Mus musculus Kinase (Itpkb)

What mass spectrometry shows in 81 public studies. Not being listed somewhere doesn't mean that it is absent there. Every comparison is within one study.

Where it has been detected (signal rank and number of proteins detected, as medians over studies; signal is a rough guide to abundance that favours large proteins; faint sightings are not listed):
glomeruli  #1500 of 9700 (1 study)
liver endothelial cells  #1200 of 4100 (1 study)
liver sinusoidal endothelial cells  #1600 of 6500 (1 study)
induced regulatory T cells  #1400 of 3800 (1 study)
kidney glomerulus  #2100 of 8800 (1 study)
nucleus pulposus  #1500 of 4300 (1 study)
glomerular endothelial cells  #1600 of 4000 (1 study)
MIN6 cells  #2600 of 8300 (1 study)
glomerulus  #2600 of 7400 (2 studies, 2200 to 3100)
colon  #2600 of 6100 (2 studies, 2000 to 3200)
lung  #2700 of 6300 (11 studies, middle half 2500 to 3300)
spinal cord stem cell cultures  #3000 of 7700 (1 study)
heart  #2400 of 4900 (5 studies, 2200 to 4100)
pancreatic islets  #2700 of 5900 (3 studies, 2500 to 3200)
forebrain  #3200 of 7600 (1 study)
Th2 cells  #3200 of 7200 (2 studies, 3100 to 3300)
thalamus  #3600 of 8800 (1 study)
midbrain  #2800 of 5100 (1 study)
CD4+ T cells  #3400 of 7200 (4 studies, 3000 to 5300)
podocytes  #3400 of 7400 (1 study)
aorta  #2900 of 4800 (1 study)
right ventricle  #2900 of 4900 (1 study)
left ventricle  #2900 of 4800 (1 study)
thoracic aorta  #3700 of 7900 (1 study)
hepatoma cells  #4000 of 8600 (1 study)
kidney  #4500 of 11000 (1 study)
testis  #4100 of 8900 (2 studies, 3700 to 4500)
CD8+ T cells  #3600 of 6800 (2 studies, 3500 to 3800)
activated B cells  #4000 of 7800 (2 studies, 3700 to 4200)
Th17 cells  #3600 of 6000 (1 study)
brain endothelial cells  #3700 of 6400 (2 studies, 3500 to 3800)
adipose tissue  #3700 of 6500 (1 study)
spleen  #4000 of 7300 (2 studies, 3400 to 4600)
astrocytes  #3800 of 6200 (1 study)
gonadal white adipocytes  #4300 of 7600 (1 study)
lymph node T cells  #4100 of 7000 (1 study)
B cells  #3900 of 6000 (1 study)
thymus  #4400 of 8000 (1 study)
blood myeloid cells  #3900 of 6000 (1 study)
large intestine  #4300 of 7300 (1 study)
brain  #4400 of 7600 (5 studies, 3300 to 5400)
cortex  #4300 of 6700 (1 study)
hippocampus  #4600 of 7300 (3 studies, 3800 to 5600)
lung fibroblasts  #4600 of 7100 (1 study)
bone marrow-derived macrophages  #4300 of 6300 (2 studies, 4200 to 4400)
liver  #5300 of 9200 (2 studies, 5100 to 5400)
stomach  #5100 of 7700 (2 studies, 4800 to 5300)
cultured microglia  #4900 of 7000 (1 study)
fibroblasts  #5200 of 7900 (1 study)
blood progenitor cells  #5500 of 8300 (1 study)

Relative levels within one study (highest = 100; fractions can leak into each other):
glomerular endothelial cells 100, mesangial cells 24

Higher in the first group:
LPS (100 ng/ml, 24 h) vs untrained, in macrophages differentiated in culture from mouse Hoxb8 progenitors with M-CSF: 1.7-fold (n=4)
poly(I:C) (10 µg/ml, 24 h) vs untrained, in macrophages differentiated in culture from mouse Hoxb8 progenitors with M-CSF: 1.7-fold (n=4)
IgE and IL-33 vs untreated, in cultured primary mouse mast cells: 1.6-fold (n=4)
4 weeks vs 1 week of age, in spleen of C57BL/6J mice: 2-fold (n=10)

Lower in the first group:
activated vs naive, in primary B cells from mouse lymph nodes: 2.7-fold (n=3)
anti-CD40 (40 h) vs naive, in B cells purified from lymph nodes of adult C57BL/6 mice: 1.7-fold (n=3)
anti-IgM (40 h) vs naive, in B cells purified from lymph nodes of adult C57BL/6 mice: 4.1-fold (n=3)
anti-IgM + anti-CD40 (40 h) vs naive, in B cells purified from lymph nodes of adult C57BL/6 mice: 9.5-fold (n=3)
anti-IgM + anti-CD40 + IL-4 (40 h) vs naive, in B cells purified from lymph nodes of adult C57BL/6 mice: 3-fold (n=3)
anti-IgM + IL-4 (40 h) vs naive, in B cells purified from lymph nodes of adult C57BL/6 mice: 2.8-fold (n=3)
CD3/CD28 activation for 24 h vs non-stimulated, empty vector, in primary CD4+ T cells from mice transduced with an empty vector: 1.8-fold (n=4)
CD3/CD28 activation for 48 h vs non-stimulated, empty vector, in primary CD4+ T cells from mice transduced with an empty vector: 2.1-fold (n=4)
CD3/CD28 stimulation for 48 h vs not stimulated, Foxk1 knockout, in CD8+ T cells from wild-type mice: 2.9-fold (n=4)
Elp3 knockout vs control, both with 50 nM rapamycin, in mouse EPP2 pancreatic cancer cells with doxycycline-induced Cas9: 1.6-fold (n=5)
50 nM rapamycin (40 h) vs DMSO in Elp3 knockout cells, in mouse EPP2 pancreatic cancer cells with doxycycline-induced Cas9: 1.6-fold (n=5)
bleomycin-induced fibrosis at day 28 vs healthy day 0, in lung tissue of mice: 1.5-fold (n=4)
32 °C vs 37 °C, both in 350 mOsm/l medium, in quiescent primary lung fibroblasts from mice, grown to confluence in culture: 1.4-fold (n=2)
beta-cell Vps41 knockout vs floxed control, in pancreatic islets of female mice: 3.2-fold (n=3)

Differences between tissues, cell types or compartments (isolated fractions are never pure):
lung vs liver, ZT10, in Mus musculus nuclear extract: quantified only in Lung ZT10 (n=3)
mesangial cells vs endothelial cells, in Mus musculus: 4.1-fold lower (n=5)
podocytes vs endothelial cells, in Mus musculus: quantified only in endothelial (n=5)

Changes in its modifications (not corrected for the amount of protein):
S179 phosphorylation (B2RXC2): Ybx1 shRNA knockdown vs non-targeting shRNA, in mouse Ba/F3 pro-B cells expressing JAK2 V617F: 7.1-fold higher (n=4)
S181 phosphorylation (B2RXC2): MEK inhibitor vs DMSO, in mouse Ba/F3 pro-B cells expressing JAK2 V617F: quantified only in MEK inhibitor (n=4)
S181 phosphorylation (B2RXC2): Ybx1 shRNA knockdown vs non-targeting shRNA, in mouse Ba/F3 pro-B cells expressing JAK2 V617F: 9-fold higher (n=4)
S189 phosphorylation (B2RXC2): Ybx1 shRNA knockdown vs non-targeting shRNA, in mouse Ba/F3 pro-B cells expressing JAK2 V617F: 1.6-fold higher (n=4)
S189 phosphorylation (B2RXC2): pilocarpine-induced status epilepticus vs mock treatment, both 24 h after, diazepam given to both, in hippocampus of adult male C57BL/6N mice: 1.4-fold higher (n=4)
S200 phosphorylation (B2RXC2): dexamethasone vs untreated, both unstimulated, in mouse 3T3-L1 adipocytes differentiated in culture: 1.7-fold lower (n=4)
S200 phosphorylation (B2RXC2): JAK2 V617F vs wild-type JAK2, both untreated, in mouse Ba/F3 pro-B cells expressing JAK2: quantified only in V617F untreated (n=4)
S247 phosphorylation (B2RXC2): insulin (100 nM, 10 min) vs no insulin, in control cells, in mouse 3T3-L1 adipocytes differentiated in culture: 1.5-fold higher (n=6)
S247 phosphorylation (B2RXC2): dexamethasone vs untreated, both insulin-stimulated, in mouse 3T3-L1 adipocytes differentiated in culture: 1.5-fold lower (n=4)
S247 phosphorylation (B2RXC2): antimycin A vs untreated, both insulin-stimulated, in mouse 3T3-L1 adipocytes differentiated in culture: 1.8-fold lower (n=4)
S247 phosphorylation (B2RXC2): pilocarpine-induced status epilepticus vs mock treatment, both 4 h after, diazepam given to both, in hippocampus of adult male C57BL/6N mice: 1.5-fold higher (n=4)
S269 phosphorylation (B2RXC2): high KCl (56 mM, 5 min) vs low KCl (5.6 mM, 5 min), in cultured hippocampal neurons from mouse embryos (DIV21): 1.8-fold higher (n=4)
S274 phosphorylation (B2RXC2): dexamethasone vs untreated, both insulin-stimulated, in mouse 3T3-L1 adipocytes differentiated in culture: 1.7-fold lower (n=4)
S274 phosphorylation (B2RXC2): dexamethasone vs untreated, both unstimulated, in mouse 3T3-L1 adipocytes differentiated in culture: 1.7-fold lower (n=4)
S42 phosphorylation (B2RXC2): BCNU and auranofin (2 h) vs untreated, both stimulated with insulin, in 3T3-L1 adipocytes differentiated in culture from fibroblasts: 4.8-fold higher (n=4)
S42 phosphorylation (B2RXC2): chronic insulin vs untreated, both insulin-stimulated, in mouse 3T3-L1 adipocytes differentiated in culture: 1.9-fold lower (n=4)
S42 phosphorylation (B2RXC2): antimycin A vs untreated, both insulin-stimulated, in mouse 3T3-L1 adipocytes differentiated in culture: 1.6-fold lower (n=4)
S42 phosphorylation (B2RXC2): Ybx1 shRNA knockdown vs non-targeting shRNA, in mouse Ba/F3 pro-B cells expressing JAK2 V617F: 1.6-fold lower (n=4)
S42 phosphorylation (B2RXC2): HBSS starvation (1 h) vs fed DMEM, in ULK1-re-expressing cells, in ULK1/ULK2 double knockout mouse embryonic fibroblasts: 2.3-fold lower (n=5)
S42 and/or S48 phosphorylation (B2RXC2): JAK2 V617F vs wild-type JAK2, both untreated, in mouse Ba/F3 pro-B cells expressing JAK2: 2.7-fold higher (n=4)
S42 and/or S48 phosphorylation (B2RXC2): EPO vs untreated, wild-type JAK2, in mouse Ba/F3 pro-B cells expressing JAK2: 4.9-fold higher (n=4)
S42 and/or S48 phosphorylation (B2RXC2): MEK inhibitor vs DMSO, in mouse Ba/F3 pro-B cells expressing JAK2 V617F: quantified only in DMSO (n=4)
S48 phosphorylation (B2RXC2): insulin (100 nM, 10 min) vs no insulin, in control cells, in mouse 3T3-L1 adipocytes differentiated in culture: quantified only in control insulin (n=6)
S48 phosphorylation (B2RXC2): insulin (100 nM, 10 min) vs no insulin, in MPQ-treated cells, in mouse 3T3-L1 adipocytes differentiated in culture: quantified only in MPQ insulin (n=4)
S48 phosphorylation (B2RXC2): Ybx1 shRNA knockdown vs non-targeting shRNA, in mouse Ba/F3 pro-B cells expressing JAK2 V617F: 1.5-fold lower (n=4)